sdiA, Regulatory protein SdiA in Escherichia coli

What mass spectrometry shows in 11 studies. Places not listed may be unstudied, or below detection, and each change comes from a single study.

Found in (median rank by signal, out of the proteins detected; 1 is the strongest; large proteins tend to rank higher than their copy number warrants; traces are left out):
- biofilm  rank 1500 of 2500 (1 study)
- cultured cells (Escherichia coli with Escherichia virus T7)  rank 1500 of 2700 (1 study)
- cultured cells  rank 1500 of 2400 (6 studies, 1100 to 1900)

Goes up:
- uropathogenic Escherichia coli CFT073 cells grown in MOPS glucose minimal medium; aerobic vs anaerobic growth, wild type: 2× (n=3)
- Escherichia coli K-12 MG1655 cells grown in MOPS glucose minimal medium; aerobic vs anaerobic growth, wild type: 2.4× (n=3)
- Escherichia coli ATCC 25922 grown to early stationary phase in Mueller-Hinton broth; nitroxoline-resistant mutant M1 vs wild type: 5.2× (n=4)
- Escherichia coli ATCC 25922 grown to early stationary phase in Mueller-Hinton broth; nitroxoline-resistant mutant M7 vs wild type: 2.9× (n=4)

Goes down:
- Escherichia coli BW25113 cells grown in Mueller Hinton broth, exponential phase; tolC ybjP double deletion vs wild type, exponential phase: 5.6× (n=3)
- Escherichia coli BW25113 cells grown in Mueller Hinton broth, stationary phase; tolC ybjP double deletion vs wild type, stationary phase: 6.1× (n=3)
- soluble fraction of E. coli delta metC cells grown in minimal medium to stationary phase; Resc4 expression vs natural metC expression: 1.9× (n=3)